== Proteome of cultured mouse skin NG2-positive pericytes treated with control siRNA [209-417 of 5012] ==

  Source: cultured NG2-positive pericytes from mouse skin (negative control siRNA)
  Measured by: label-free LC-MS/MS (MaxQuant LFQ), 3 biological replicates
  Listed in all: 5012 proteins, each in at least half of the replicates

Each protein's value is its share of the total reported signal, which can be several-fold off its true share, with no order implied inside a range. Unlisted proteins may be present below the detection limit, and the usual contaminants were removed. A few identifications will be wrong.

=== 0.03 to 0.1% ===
  Alanine--tRNA ligase, cytoplasmic (Aars1)
  Costars family protein ABRACL (Abracl)
  ATP-citrate synthase (Acly)
  Aconitate hydratase, mitochondrial (Aco2)
  Alpha-centractin (Actr1a)
  Actin-related protein 2 (Actr2)
  Aldehyde dehydrogenase, mitochondrial (Aldh2)
  AP-2 complex subunit alpha-2 (Ap2a2)
  AP-2 complex subunit beta (Ap2b1)
  Coatomer subunit delta (Arcn1)
  Actin-related protein 2/3 complex subunit 1B (Arpc1b)
  Actin-related protein 2/3 complex subunit 2 (Arpc2)
  Acid ceramidase (Asah1)
  Asparagine synthetase [glutamine-hydrolyzing] (Asns)
  Argininosuccinate synthase (Ass1)
  Bifunctional purine biosynthesis protein ATIC (Atic)
  Sodium/potassium-transporting ATPase subunit alpha-1 (Atp1a1)
  Sarcoplasmic/endoplasmic reticulum calcium ATPase 2 (Atp2a2)
  ATP synthase peripheral stalk subunit d, mitochondrial (Atp5pd)
  ATP synthase peripheral stalk subunit OSCP, mitochondrial (Atp5po)
  V-type proton ATPase catalytic subunit A (Atp6v1a)
  Cullin-associated NEDD8-dissociated protein 1 (Cand1)
  Macrophage-capping protein (Capg)
  Calpain small subunit 1 (Capns1)
  F-actin-capping protein subunit alpha-1 (Capza1)
  F-actin-capping protein subunit alpha-2 (Capza2)
  T-complex protein 1 subunit zeta (Cct6a)
  T-complex protein 1 subunit eta (Cct7)
  Creatine kinase B-type (Ckb)
  UMP-CMP kinase 2, mitochondrial (Cmpk2)
  Calponin-2 (Cnn2)
  Calponin-3 (Cnn3)
  Collagen alpha-1(XII) chain (Col12a1)
  Collagen alpha-2(I) chain (Col1a2)
  Coatomer subunit beta' (Copb2)
  Coatomer subunit epsilon (Cope)
  Coatomer subunit gamma-1 (Copg1)
  Citrate synthase, mitochondrial (Cs)
  Cysteine and glycine-rich protein 1 (Csrp1)
  Cystatin-B (Cstb)
  Catenin alpha-1 (Ctnna1)
  Catenin delta-1 (Ctnnd1)
  Cytochrome b5 (Cyb5a)
  Acyl-CoA-binding protein (Dbi)
  Drebrin (Dbn1)
  N(G),N(G)-dimethylarginine dimethylaminohydrolase 1 (Ddah1)
  Dolichyl-diphosphooligosaccharide--protein glycosyltransferase 48 kDa subunit (Ddost)
  Nucleolar RNA helicase 2 (Ddx21)
  ATP-dependent RNA helicase DDX3X (Ddx3x/D1Pas1)
  Probable ATP-dependent RNA helicase DDX5 (Ddx5)
  Dynamin-2 (Dnm2)
  Dipeptidase 1 (Dpep1)
  Elongation factor 1-beta (Eef1b)
  Elongation factor 1-delta (Eef1d)
  EH domain-containing protein 2 (Ehd2)
  Eukaryotic translation initiation factor 2 subunit 1 (Eif2s1)
  Eukaryotic translation initiation factor 2 subunit 3, X-linked (Eif2s3x)
  Eukaryotic translation initiation factor 3 subunit A (Eif3a)
  Eukaryotic translation initiation factor 3 subunit B (Eif3b)
  Eukaryotic translation initiation factor 4 gamma 1 (Eif4g1)
  Band 4.1-like protein 2 (Epb41l2)
  Endoplasmic reticulum resident protein 44 (Erp44)
  Extended synaptotagmin-1 (Esyt1)
  Extended synaptotagmin-2 (Esyt2)
  Constitutive coactivator of PPAR-gamma-like protein 1 (FAM120A)
  Fermitin family homolog 2 (Fermt2)
  Peptidyl-prolyl cis-trans isomerase FKBP10 (Fkbp10)
  Peptidyl-prolyl cis-trans isomerase FKBP1A (Fkbp1a)
  Fibronectin (Fn1)
  Glutamate carboxypeptidase 2 (Folh1)
  Glucose-6-phosphate 1-dehydrogenase X (G6pdx)
  Guanine nucleotide-binding protein G(i) subunit alpha-2 (Gnai2)
  Guanine nucleotide-binding protein G(I)/G(S)/G(T) subunit beta-1 (Gnb1)
  Aspartate aminotransferase, mitochondrial (Got2)
  H-2 class I histocompatibility antigen, D-B alpha chain (H2-D1/H2-L)
  Trifunctional enzyme subunit alpha, mitochondrial (Hadha)
  Trifunctional enzyme subunit beta, mitochondrial (Hadhb)
  Adenosine 5'-monophosphoramidase HINT1 (Hint1)
  Hexokinase-1 (Hk1)
  Heterogeneous nuclear ribonucleoprotein A/B (Hnrnpab)
  Heterogeneous nuclear ribonucleoprotein H (Hnrnph1)
  Heterogeneous nuclear ribonucleoprotein L (Hnrnpl)
  Heterogeneous nuclear ribonucleoprotein U (Hnrnpu)
  10 kDa heat shock protein, mitochondrial (Hspe1)
  Isoleucine--tRNA ligase, cytoplasmic (Iars1)
  Isocitrate dehydrogenase [NADP] cytoplasmic (Idh1)
  Interferon-induced protein with tetratricopeptide repeats 2 (Ifit2)
  Interferon-inducible GTPase 1 (Iigp1)
  Scaffold protein ILK (Ilk)
  Importin-7 (Ipo7)
  Kinesin-1 heavy chain (Kif5b)
  Keratin, type I cytoskeletal 18 (Krt18)
  Lysosome-associated membrane glycoprotein 2 (Lamp2)
  Cytosol aminopeptidase (Lap3)
  Leucine--tRNA ligase, cytoplasmic (Lars1)
  LIM and SH3 domain protein 1 (Lasp1)
  Galectin-3-binding protein (Lgals3bp)
  Protein ERGIC-53 (Lman1)
  Protein-lysine 6-oxidase (Lox)
  Lipoma-preferred partner homolog (Lpp)
  Prolow-density lipoprotein receptor-related protein 1 (Lrp1)
  Alpha-mannosidase 2 (Man2a1)
  Mesencephalic astrocyte-derived neurotrophic factor (Manf)
  Microtubule-associated protein 4 (Map4)
  C-type mannose receptor 2 (Mrc2)
  S-methyl-5'-thioadenosine phosphorylase (Mtap)
  Cytochrome c oxidase subunit 2 (Mtco2)
  Myotrophin (Mtpn)
  Major vault protein (Mvp)
  Myosin-10 (Myh10)
  Nucleosome assembly protein 1-like 1 (Nap1l1)
  Neural cell adhesion molecule 1 (Ncam1)
  E3 ubiquitin-protein ligase NEDD4 (Nedd4)
  Nucleoside diphosphate kinase A (Nme1)
  NPC intracellular cholesterol transporter 2 (Npc2)
  Puromycin-sensitive aminopeptidase (Npepps)
  Ornithine aminotransferase, mitochondrial (Oat)
  2-oxoglutarate dehydrogenase complex component E1 (Ogdh)
  Proliferation-associated protein 2G4 (Pa2g4)
  Platelet-activating factor acetylhydrolase IB subunit alpha2 (Pafah1b2)
  Palladin (Palld)
  Programmed cell death 6-interacting protein (Pdcd6ip)
  PDZ and LIM domain protein 1 (Pdlim1)
  ATP-dependent 6-phosphofructokinase, liver type (Pfkl)
  ATP-dependent 6-phosphofructokinase, platelet type (Pfkp)
  Phosphoglucomutase-1 (Pgm1)
  D-3-phosphoglycerate dehydrogenase (Phgdh)
  Procollagen-lysine,2-oxoglutarate 5-dioxygenase 1 (Plod1)
  NADPH--cytochrome P450 reductase (Por)
  Inorganic pyrophosphatase (Ppa1)
  Serine/threonine-protein phosphatase PP1-alpha catalytic subunit (Ppp1ca)
  Serine/threonine-protein phosphatase 2A 65 kDa regulatory subunit A alpha isoform (Ppp2r1a)
  Peroxiredoxin-4 (Prdx4)
  Prolyl endopeptidase (Prep)
  Glucosidase 2 subunit beta (Prkcsh)
  Prosaposin (Psap)
  Phosphoserine aminotransferase (Psat1)
  Proteasome subunit alpha type-1 (Psma1)
  Proteasome subunit alpha type-5 (Psma5)
  Proteasome subunit beta type-1 (Psmb1)
  26S proteasome regulatory subunit 4 (Psmc1)
  26S proteasome regulatory subunit 6A (Psmc3)
  26S proteasome regulatory subunit 6B (Psmc4)
  26S proteasome regulatory subunit 10B (Psmc6)
  26S proteasome non-ATPase regulatory subunit 1 (Psmd1)
  26S proteasome non-ATPase regulatory subunit 11 (Psmd11)
  26S proteasome non-ATPase regulatory subunit 13 (Psmd13)
  26S proteasome non-ATPase regulatory subunit 2 (Psmd2)
  Prostacyclin synthase (Ptgis)
  Ras-related protein Rab-11B (Rab11b)
  Ras-related protein Rab-7a (Rab7a)
  Ras-related C3 botulinum toxin substrate 1 (Rac1/Rac2/Rac3)
  Arginine--tRNA ligase, cytoplasmic (Rars1)
  Reticulocalbin-1 (Rcn1)
  Reticulocalbin-3 (Rcn3)
  Transforming protein RhoA (Rhoa)
  Antiviral innate immune response receptor RIG-I (Rigi)
  Rho-associated protein kinase 2 (Rock2)
  Large ribosomal subunit protein uL16 (Rpl10/Rpl10l)
  Large ribosomal subunit protein uL1 (Rpl10a)
  Large ribosomal subunit protein uL11 (Rpl12)
  Large ribosomal subunit protein eL15 (Rpl15)
  Large ribosomal subunit protein uL23 (Rpl23a)
  Large ribosomal subunit protein eL6 (Rpl6)
  Large ribosomal subunit protein uL30 (Rpl7)
  Large ribosomal subunit protein uL2 (Rpl8)
  Large ribosomal subunit protein P1 (Rplp1)
  Dolichyl-diphosphooligosaccharide--protein glycosyltransferase subunit 2 (Rpn2)
  Small ribosomal subunit protein uS17 (Rps11)
  Small ribosomal subunit protein eS12 (Rps12)
  Small ribosomal subunit protein uS11 (Rps14)
  Small ribosomal subunit protein uS8 (Rps15a)
  Small ribosomal subunit protein eS17 (Rps17)
  Small ribosomal subunit protein uS13 (Rps18)
  Small ribosomal subunit protein eS19 (Rps19)
  Small ribosomal subunit protein uS5 (Rps2)
  Small ribosomal subunit protein uS10 (Rps20)
  Ubiquitin-ribosomal protein eS31 fusion protein (Rps27a/Uba52/Ubb/…)
  Small ribosomal subunit protein eS7 (Rps7)
  Small ribosomal subunit protein eS8 (Rps8)
  Small ribosomal subunit protein uS4 (Rps9)
  Ras-related protein R-Ras2 (Rras2)
  Deoxynucleoside triphosphate triphosphohydrolase SAMHD1 (Samhd1)
  Protein transport protein Sec23A (Sec23a)
  Protein transport protein Sec31A (Sec31a)
  Septin-11 (Septin11)
  Septin-9 (Septin9)
  Solute carrier family 25 member 3 (Slc25a3)
  Superoxide dismutase [Cu-Zn] (Sod1)
  SPARC (Sparc)
  Heterogeneous nuclear ribonucleoprotein Q (Syncrip)
  T-cell-specific guanine nucleotide triphosphate-binding protein 1 (Tgtp1/Tgtp2)
  Thrombospondin-1 (Thbs1)
  Transmembrane emp24 domain-containing protein 10 (Tmed10)
  Transmembrane protein 43 (Tmem43)
  Tensin-1 (Tns1)
  Tropomyosin alpha-3 chain (Tpm3)
  Tripeptidyl-peptidase 2 (Tpp2)
  Tubulin alpha-1A chain (Tuba1a)
  Ubiquitin-conjugating enzyme E2 L3 (Ube2l3)
  UDP-glucose:glycoprotein glucosyltransferase 1 (Uggt1)
  General vesicular transport factor p115 (Uso1)
  Valine--tRNA ligase (Vars1)
  Synaptic vesicle membrane protein VAT-1 homolog (Vat1)
  Vacuolar protein sorting-associated protein 35 (Vps35)
  Tryptophan--tRNA ligase, cytoplasmic (Wars1)
  14-3-3 protein beta/alpha (Ywhab)
  14-3-3 protein theta (Ywhaq)
  Zyxin (Zyx)